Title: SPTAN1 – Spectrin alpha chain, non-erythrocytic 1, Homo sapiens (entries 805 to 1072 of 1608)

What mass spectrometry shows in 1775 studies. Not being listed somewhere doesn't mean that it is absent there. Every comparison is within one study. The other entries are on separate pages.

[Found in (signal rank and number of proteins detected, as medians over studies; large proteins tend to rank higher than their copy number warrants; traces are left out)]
• cerebral thrombus: rank 250 of 530 (1 study)
• NCI-H660 cells: rank 1100 of 9500 (1 study)
• LNCaP cells: rank 780 of 5000 (8 studies, middle half 440 to 1500)
• nasal secretions: rank 420 of 1400 (1 study)
• iPSC-derived midbrain dopaminergic neurons: rank 920 of 6800 (2 studies, 140 to 1700)
• A375R cells: rank 840 of 5600 (1 study)
• gingival crevicular fluid (Homo sapiens with microbial community): rank 560 of 2500 (1 study)
• jejunal mucosa: rank 920 of 6400 (1 study)
• MCF7-TR cells: rank 410 of 1300 (1 study)
• QBI-293 cells: rank 960 of 7000 (1 study)
• THP-1 cells: rank 770 of 4400 (17 studies, middle half 500 to 1100)
• lung fibroblasts on scaffold: rank 230 of 390 (1 study)
• embryo: rank 410 of 1200 (1 study)
• arterial media: rank 310 of 670 (1 study)
• sonicate fluid: rank 510 of 1900 (2 studies, 380 to 640)
• RT-112 cells: rank 600 of 2600 (2 studies, 13 to 1200)
• tear fluid: rank 650 of 3000 (5 studies, 120 to 1100)
• skeletal muscle: rank 560 of 2100 (17 studies, middle half 340 to 860)
• jejunal enterocytes: rank 950 of 6200 (1 study)
• abdominal aorta: rank 300 of 600 (1 study)
• ventricular zone: rank 630 of 2600 (1 study)
• blastocyst: rank 940 of 5800 (1 study)
• HPB-ALL cells: rank 710 of 3200 (1 study)
• diffuse intrinsic pontine glioma cells: rank 640 of 2600 (1 study)
• lung microvascular endothelial cells: rank 850 of 4600 (1 study)
• OV231 cells: rank 1100 of 7200 (1 study)
• bronchoalveolar lavage fluid (Homo sapiens with Severe acute respiratory syndrome coronavirus 2): rank 340 of 720 (1 study)
• articular chondrocytes: rank 1100 of 7200 (1 study)
• 22Rv1 cells: rank 900 of 5000 (8 studies, middle half 230 to 1400)
• HCT-15 cells: rank 980 of 5900 (2 studies, 490 to 1500)
• placenta: rank 510 of 1600 (3 studies, 100 to 520)
• H1688 cells: rank 620 of 2200 (1 study)
• lymphoma cell lines: rank 1300 of 9100 (1 study)
• leukemic stem/progenitor cells: rank 1200 of 7800 (1 study)
• IGROV1 cells: rank 950 of 5200 (1 study)
• SCC-25 cells: rank 760 of 3300 (1 study)
• surgical drain fluid: rank 570 of 1700 (1 study)
• HEL cells: rank 1000 of 5500 (1 study)
• red blood cells: rank 310 of 490 (1 study)
• duodenum: rank 510 of 1300 (2 studies, 400 to 620)
• small intestine epithelium: rank 420 of 890 (1 study)
• AML cells: rank 1100 of 5800 (4 studies, 46 to 1600)
• THP-1 cells (Homo sapiens with Semliki Forest virus): rank 990 of 4900 (1 study)
• sputum: rank 610 of 1800 (3 studies, 430 to 840)
• HCC1937 cells: rank 910 of 4100 (1 study)
• MOLM-13 cells: rank 990 of 4800 (4 studies, 220 to 1500)
• drain fluid: rank 580 of 1500 (1 study)
• prostate tumor xenograft: rank 590 of 1500 (1 study)
• monocytes: rank 840 of 3000 (3 studies, 240 to 1100)
• BxPC-3 cells: rank 820 of 2900 (2 studies, 120 to 1500)
• gingival epithelial cells: rank 520 of 1100 (1 study)
• HEK293A cells: rank 1000 of 4400 (1 study)
• tear fluid and conjunctival cells: rank 520 of 1100 (1 study)
• blood platelets: rank 800 of 2600 (4 studies, 62 to 1100)
• oral squamous cell carcinoma tissue: rank 660 of 1700 (1 study)
• gingival crevicular fluid: rank 480 of 880 (1 study)
• MDA-MB-415 cells: rank 1000 of 4000 (1 study)
• OVSAHO cells: rank 1100 of 5000 (1 study)
• NCI-H292 cells: rank 730 of 2000 (1 study)
• K562 cells: rank 1300 of 6200 (19 studies, middle half 460 to 2200)
• THP-1 macrophages: rank 1000 of 4000 (10 studies, middle half 870 to 1900)
• H460 cells: rank 1200 of 4800 (2 studies, 120 to 2200)
• dental plaque (microbial community with Homo sapiens): rank 850 of 2500 (1 study)
• saliva (microbial community with Homo sapiens): rank 580 of 1100 (1 study)
• bone marrow: rank 1100 of 3800 (2 studies, 970 to 1200)
• vertebral bone marrow: rank 480 of 760 (1 study)
• saliva: rank 490 of 770 (5 studies, 130 to 700)
• menstrual blood-derived mesenchymal stem cells: rank 630 of 1300 (1 study)
• LN-18 cells: rank 860 of 2300 (1 study)
• amniotic fluid cells: rank 790 of 1800 (3 studies, 330 to 940)
• type 2 skeletal muscle fibers: rank 840 of 1900 (1 study)
• MNT-1 cells: rank 1500 of 5800 (2 studies, 690 to 2200)
• SK-N-BE(2)-C cells: rank 1300 of 4700 (1 study)
• stratum corneum: rank 1200 of 3500 (1 study)
• hTERT-BJ-5ta fibroblasts: rank 940 of 2300 (1 study)
• type 1 skeletal muscle fibers: rank 840 of 1900 (1 study)
• MEG-01 cells: rank 1700 of 7300 (2 studies, 570 to 2800)
• inner annulus fibrosus: rank 620 of 970 (1 study)
• sperm: rank 1400 of 4500 (6 studies, 61 to 2900)
• HepaRG cells: rank 950 of 2200 (3 studies, 87 to 1200)
• circulating osteoprogenitor cells: rank 1100 of 2900 (1 study)
• OCI cells: rank 1100 of 2900 (1 study)
• intermediate monocytes: rank 1300 of 4100 (1 study)
• OE19 cells: rank 1300 of 3200 (1 study)
• bronchoalveolar lavage fluid: rank 1000 of 1900 (4 studies, 480 to 1300)
• OCI-AML3 cells: rank 1700 of 5100 (2 studies, 740 to 2600)
• germinal vesicle oocytes: rank 1900 of 6000 (1 study)
• AMO-1 cells: rank 1200 of 2600 (1 study)
• 2-cell embryo: rank 1900 of 6100 (1 study)
• tumor interstitial fluid: rank 1200 of 2200 (1 study)
• iPSC-derived microglia: rank 2000 of 6700 (2 studies, 340 to 3700)
• ES-2 cells: rank 1900 of 4800 (1 study)
• CD8+ T cell clones: rank 1500 of 2800 (1 study)
• tumor-associated macrophages: rank 2000 of 4700 (2 studies, 1800 to 2200)
• OMM2.3 cells: rank 1800 of 3300 (1 study)
• iPSC-derived macrophages: rank 2200 of 4500 (4 studies, 620 to 3600)
• microglia: rank 2900 of 7200 (1 study)
• MV4-11 cells: rank 2900 of 7400 (3 studies, 1400 to 4900)
• intracellular in epithelial cells (Pseudomonas aeruginosa with Homo sapiens): rank 2400 of 4200 (1 study)
• blood: rank 2300 of 3400 (1 study)

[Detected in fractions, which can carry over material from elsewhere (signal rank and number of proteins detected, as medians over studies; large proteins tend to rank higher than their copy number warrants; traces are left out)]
• cerebral cortex, synaptoneurosomes: rank 1 of 5400 (1 study)
• Huh7 cells, culture medium: rank 1 of 1400 (1 study)
• H522 cells, culture medium: rank 1 of 1300 (1 study)
• angular gyrus, sarkosyl-insoluble fraction: rank 3 of 7500 (1 study)
• retinal pigment epithelium, mitochondria-enriched fraction: rank 3 of 4100 (1 study)
• angular gyrus, Sarkosyl-soluble fraction: rank 3 of 4000 (1 study)
• NCI-H2081 cells, culture medium: rank 2 of 1400 (1 study)
• Huh7 cells, nucleus: rank 5 of 4200 (1 study)
• hippocampus, RIPA buffer extract: rank 5 of 4200 (1 study)
• substantia nigra pars compacta, neuromelanin granules: rank 3 of 1200 (1 study)
• Huh7 cells, cytoplasm: rank 7 of 5700 (1 study)
• U2OS cells, microtubule-enriched residue: rank 5 of 2800 (1 study)
• white matter, extracellular vesicles: rank 7 of 3500 (1 study)
• spinal cord, synaptoneurosomes: rank 11 of 5500 (1 study)
• H2228 cells, culture medium: rank 6 of 1300 (1 study)
• hippocampus, lysis buffer extract: rank 11 of 4300 (1 study)
• colorectal cancer cell lines, culture medium: rank 11 of 4100 (1 study)
• PC-3 cells, membranes: rank 12 of 4600 (1 study)
• H1650 cells, culture medium: rank 5 of 730 (1 study)
• glomerulus, cellular fraction: rank 9 of 2300 (1 study)
• frontal cortex, aggregate-depleted supernatant: rank 8 of 1500 (1 study)
• fibroblasts, nucleus: rank 17 of 6600 (1 study)
• fibroblasts, nucleus (Homo sapiens with Murine respirovirus): rank 18 of 6600 (1 study)
• RPE1 cells, chromatin: rank 15 of 4600 (1 study)
• cerebral cortex, microvessels: rank 18 of 6100 (1 study)
• MDA-MB-231 cells, sheddome supernatant: rank 12 of 2100 (1 study)
• Brodmann area 39 cortex, sarkosyl-insoluble fraction: rank 10 of 1200 (1 study)
• fibroblasts, organelles (Homo sapiens with Murine respirovirus): rank 24 of 6700 (1 study)
• fibroblasts, organelles: rank 24 of 6700 (1 study)
• brain, sarkosyl-insoluble fraction: rank 15 of 2500 (1 study)
• prefrontal cortex, small extracellular vesicles: rank 7 of 510 (1 study)
• frontal cortex, high-speed pellet: rank 11 of 1100 (1 study)
• skin, cellular extract: rank 13 of 1500 (1 study)
• lung cancer cell lines, culture medium: rank 24 of 4100 (1 study)
• KM12L4a cells, culture medium: rank 20 of 2700 (1 study)
• LS1034 cells, culture medium: rank 29 of 5700 (1 study)
• gastric mucus, mucus: rank 12 of 970 (1 study)
• HAP1 cells, nucleus: rank 19 of 2400 (1 study)
• NCI-H358 cells in decellularized lung scaffold, extracellular matrix extract (Homo sapiens with Rattus norvegicus): rank 21 of 3000 (1 study)
• HBEC34-KT cells, culture medium: rank 15 of 1400 (1 study)
• DiFi cells, extracellular nanoparticles: rank 15 of 1300 (1 study)
• brain, total lysate: rank 14 of 1100 (1 study)
• omentum, extracellular matrix: rank 12 of 730 (1 study)
• HCC4018 cells, culture medium: rank 17 of 1500 (1 study)
• retina, RIPA buffer extract: rank 30 of 4600 (1 study)
• HNSCC cell lines, culture medium: rank 25 of 3000 (1 study)
• keratinocytes, integrin adhesion complexes: rank 18 of 1500 (1 study)
• liver, low-speed pellet: rank 29 of 3600 (1 study)
• adipocytes, mitochondria: rank 23 of 2000 (1 study)
• H1703 cells, culture medium: rank 17 of 1100 (1 study)
• Caco-2 cells, membranes: rank 27 of 2600 (1 study)
• retina, lysis buffer extract: rank 36 of 4400 (1 study)
• HPDE cells, culture medium: rank 24 of 2000 (1 study)
• lens, urea-insoluble fraction: rank 11 of 400 (1 study)
• fibroblasts, mitochondria: rank 27 of 2300 (1 study)
• myotubes, culture medium: rank 28 of 2500 (1 study)
• iPSC-derived cortical neurons, insoluble fraction: rank 35 of 3200 (1 study)
• brain microvessels, microvessels: rank 25 of 1600 (1 study)
• cancer-associated fibroblasts, culture medium: rank 40 of 4100 (1 study)
• kidney tubulointerstitium, cellular fraction: rank 28 of 2000 (1 study)
• Ewing sarcoma xenograft tumors, plasma membrane (Homo sapiens with Mus musculus): rank 27 of 1800 (1 study)
• MDA-MB-231 cells, culture medium: rank 33 of 2700 (3 studies, 12 to 300)
• HEK293 cells, chromatin: rank 44 of 4500 (1 study)
• aortic valve, core matrisome extract: rank 19 of 740 (1 study)
• dermis, salt-extractable matrix: rank 21 of 640 (1 study)
• REH cells, nucleus: rank 31 of 1400 (1 study)
• SW1573 cells, culture medium: rank 27 of 970 (1 study)
• MDA-MB-468 cells, culture medium: rank 44 of 2400 (1 study)
• frontal cortex, extracellular matrix: rank 27 of 900 (1 study)
• fibroblasts, cytosol: rank 71 of 6100 (1 study)
• cerebral cortex, insoluble fraction: rank 32 of 1200 (1 study)
• metastatic melanoma tissue, extracellular vesicles: rank 72 of 6000 (1 study)
• fibroblasts, cytosol (Homo sapiens with Murine respirovirus): rank 77 of 5900 (1 study)
• placenta, extracellular matrix: rank 34 of 1100 (1 study)
• DiFi cells, supermeres: rank 34 of 1100 (2 studies, 3 to 66)
• Jurkat cells, extracellular vesicles: rank 60 of 3100 (2 studies, 12 to 110)
• caudate nucleus, extracellular vesicles: rank 32 of 840 (1 study)
• plasma cells, cell surface: rank 66 of 3500 (1 study)
• HL-60 cells, nucleus: rank 41 of 1300 (1 study)
• iPSC-derived astrocytes, culture medium: rank 67 of 3100 (1 study)
• PANC-1 cells, culture medium: rank 49 of 1600 (3 studies, 30 to 350)
• aortic valve, extracellular vesicles: rank 37 of 900 (1 study)
• prefrontal cortex, large extracellular vesicles: rank 40 of 1100 (1 study)
• hippocampus, extracellular vesicles: rank 37 of 870 (1 study)
• spinal cord, insoluble fraction: rank 33 of 690 (1 study)
• cerebral cortex, sarkosyl-insoluble fraction: rank 54 of 1800 (1 study)
• prefrontal cortex, extracellular vesicles: rank 37 of 820 (1 study)
• pancreatic cancer cells, culture medium: rank 47 of 1300 (1 study)
• PC-3 cells, extracellular vesicles: rank 78 of 3600 (1 study)
• Jurkat cells, nucleus: rank 57 of 1900 (1 study)
• Expi293F cells, extracellular vesicles: rank 71 of 2900 (1 study)
• HEK293 cells, nucleus: rank 48 of 1200 (1 study)
• AsPC-1 cells, culture medium: rank 51 of 1300 (1 study)
• subventricular zone, extracellular matrix: rank 37 of 700 (1 study)
• MCF7 cells, membrane and organelle fraction: rank 60 of 1800 (1 study)
• pancreatic cancer cell lines, nucleus: rank 75 of 2800 (1 study)
• glioblastoma cells, culture medium: rank 68 of 2300 (2 studies, 26 to 110)
• glomerulus, extracellular matrix-enriched fraction: rank 47 of 1100 (1 study)
• pancreatic cancer stem cells, culture medium: rank 54 of 1400 (1 study)
• aorta, anion exchange early peak: rank 50 of 1200 (1 study)
• cancer-associated myofibroblasts, culture medium: rank 47 of 1000 (1 study)
• fetal cortex cerebroids, soluble ECM fraction: rank 78 of 2800 (1 study)
• cerebral cortex, synaptosomes: rank 43 of 840 (1 study)
• skin, soluble ECM extract: rank 39 of 700 (1 study)
• kidney organoids, cellular fraction: rank 96 of 4100 (1 study)
• cerebrospinal fluid, extracellular vesicles: rank 33 of 470 (1 study)
• HEK293T cells, FUS droplets: rank 74 of 2400 (1 study)
• HT-29 cells, culture medium: rank 71 of 2200 (1 study)
• RPE-1 cells, cell-derived extracellular matrix: rank 54 of 1200 (1 study)
• MCF-7 cells, extracellular vesicles: rank 72 of 2100 (3 studies, 36 to 500)
• blood vessel organoids, secretome: rank 36 of 510 (1 study)
• kidney organoids, extracellular matrix: rank 95 of 3500 (1 study)
• HUVEC, culture medium: rank 92 of 3100 (1 study)
• vascular smooth muscle cells, extracellular matrix: rank 37 of 480 (1 study)
• kidney tubulointerstitium, extracellular matrix-enriched fraction: rank 67 of 1500 (1 study)
• pancreatic ductal adenocarcinoma cells, secretome: rank 96 of 3100 (1 study)
• parietal cortex, extracellular matrix: rank 42 of 590 (1 study)
• NBL-S cells, plasma membrane: rank 120 of 4800 (1 study)
• brain microvascular endothelial cells, culture medium: rank 72 of 1700 (1 study)
• brain, extracellular vesicles: rank 87 of 2400 (2 studies, 54 to 120)
• PANC-1 cells, extracellular vesicles: rank 90 of 2500 (1 study)
• BxPC-3 cells, culture medium: rank 92 of 2600 (1 study)
• aorta, anion exchange late peak: rank 63 of 1200 (1 study)
• middle frontal gyrus, membranes: rank 76 of 1700 (1 study)
• adipocytes, culture medium: rank 74 of 1600 (1 study)
• Caco-2 cells, culture medium: rank 85 of 2100 (2 studies, 31 to 140)
• pancreatic stellate cells, culture medium: rank 87 of 2100 (1 study)
• KG-1a cells, SMA-resistant membranes: rank 98 of 2700 (1 study)
• pancreatic cancer cell lines, culture medium: rank 100 of 2900 (2 studies, 13 to 200)
• kidney organoids, cell surface: rank 36 of 350 (1 study)
• KE-37 cells, centrosomes: rank 110 of 3000 (1 study)
• WI-26 fibroblasts, culture medium: rank 87 of 2000 (1 study)
• fetal cortex cerebroids, cellular CHAPS-soluble fraction: rank 100 of 2700 (1 study)
• carotid atherosclerotic plaque, extracellular vesicles: rank 60 of 900 (1 study)
• K562 cells, lysosomal insoluble fraction: rank 120 of 3600 (1 study)
• 3D bone model, culture medium: rank 96 of 2300 (1 study)
• COLO 205 cells, extracellular vesicles: rank 93 of 2100 (1 study)
• U2OS cells, chromatin: rank 120 of 3600 (2 studies, 120 to 130)
• breast adipose tissue, extracellular vesicles: rank 97 of 2300 (1 study)
• glioblastoma cells, mitochondria-associated membranes: rank 180 of 7500 (1 study)
• HEK293 cells, mitochondria: rank 110 of 2900 (7 studies, 19 to 460)
• ovary, extracellular matrix-enriched fraction: rank 31 of 220 (1 study)
• NCI-H358 tumoroids, extracellular matrix extract: rank 100 of 2500 (1 study)
• HEK293 cells, culture medium: rank 92 of 1900 (2 studies, 8 to 180)
• amniotic epithelial cells, culture medium: rank 67 of 890 (1 study)
• iPSC-derived cardiac fibroblast matrix, decellularized extracellular matrix: rank 170 of 5700 (1 study)
• breast fibroblasts, extracellular vesicles: rank 77 of 1100 (1 study)
• stomach, ultrafiltrate below 10 kDa: rank 95 of 1700 (1 study)
• SUIT-2 cells, culture medium: rank 100 of 1900 (1 study)
• cingulate gyrus, sarkosyl-insoluble fraction: rank 78 of 1100 (1 study)
• leukocyte- and platelet-rich fibrin, culture medium: rank 71 of 900 (1 study)
• BEAS-2B cells, nucleus: rank 140 of 3600 (1 study)
• lung microvascular endothelial cells, culture medium: rank 41 of 300 (1 study)
• MCF-12F cells, mitochondria: rank 110 of 2100 (1 study)
• HBEC3-KT cells, culture medium: rank 51 of 460 (1 study)
• COLO 205 cells, culture medium: rank 110 of 2200 (1 study)
• SW480 cells, culture medium: rank 110 of 2200 (1 study)
• trophectoderm stem cells, nanovesicles: rank 110 of 2100 (1 study)
• H1975 cells, culture medium: rank 74 of 920 (2 studies, 5 to 140)
• Caco-2 cells, extracellular vesicles: rank 100 of 1700 (1 study)
• bronchial epithelial cells, mucus: rank 160 of 4000 (1 study)
• nasal epithelial cells, mucus: rank 160 of 4000 (1 study)
• CD8+ T cells, extracellular vesicles: rank 60 of 580 (1 study)
• regulatory T cells, extracellular vesicles: rank 73 of 840 (1 study)
• HEK293 cells, soluble fraction: rank 170 of 4300 (1 study)
• OE21 cells, culture medium: rank 92 of 1200 (1 study)
• SW480 cells, extracellular vesicles: rank 110 of 1600 (2 studies)
• SUP-B15 cells, cell surface: rank 130 of 2300 (1 study)